# fruK Phosphofructokinase, Pseudomonas aeruginosa [Q9HY56]

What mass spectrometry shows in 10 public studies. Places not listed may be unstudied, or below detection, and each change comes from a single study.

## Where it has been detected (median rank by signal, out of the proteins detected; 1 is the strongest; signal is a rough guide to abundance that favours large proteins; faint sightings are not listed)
- cultured cells; rank 1800 of 3500 (8 studies, middle half 1800 to 2100)
- cultured cells (Pseudomonas aeruginosa with Pseudomonas phage phiKZ); rank 1800 of 3000 (2 studies, 1700 to 1800)
- cultured cells (Pseudomonas aeruginosa with Pseudomonas phage WCHPA-P1); rank 2300 of 3400 (1 study)

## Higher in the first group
- oxaborole-resistant mutant 11 vs wild type [Pseudomonas aeruginosa cultured in LB medium to early stationary phase]: 1.5× (n=4)

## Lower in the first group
- nutrient-replete growth vs 48 h nitrogen starvation [Pseudomonas aeruginosa UCBPP-PA14 cells in MOPS minimal medium]: 2.2× (n=4)